# Cip2a (Cellular inhibitor of PP2A) in Rattus norvegicus

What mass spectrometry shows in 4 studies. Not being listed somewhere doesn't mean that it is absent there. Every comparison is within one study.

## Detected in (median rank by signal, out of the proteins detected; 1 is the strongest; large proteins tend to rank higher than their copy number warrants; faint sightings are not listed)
- primitive heart tube — no. 3100 of 7100 (1 study)
- astrocytes — no. 2300 of 3700 (1 study)
- heart primordium — no. 3300 of 7200 (1 study)
- INS-1 cells — no. 2900 of 5000 (1 study)
- INS-1E cells — no. 4200 of 10000 (1 study)

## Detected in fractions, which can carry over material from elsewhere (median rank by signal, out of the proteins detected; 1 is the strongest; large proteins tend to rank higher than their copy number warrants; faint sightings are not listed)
- INS-1E cells, cytoplasm — no. 2000 of 6800 (1 study)

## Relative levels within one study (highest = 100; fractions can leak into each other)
- fractions of INS-1E cells: cytoplasm 100, whole 34, nucleus 5, membranes 2

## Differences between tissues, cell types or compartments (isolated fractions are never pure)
- cytoplasm vs total lysate — Rattus norvegicus INS-1E cells — 2.3x higher (n=3)
- membrane fraction vs total lysate — Rattus norvegicus INS-1E cells — 16x lower (n=3)
- nucleus vs total lysate — Rattus norvegicus INS-1E cells — 6.7x lower (n=3)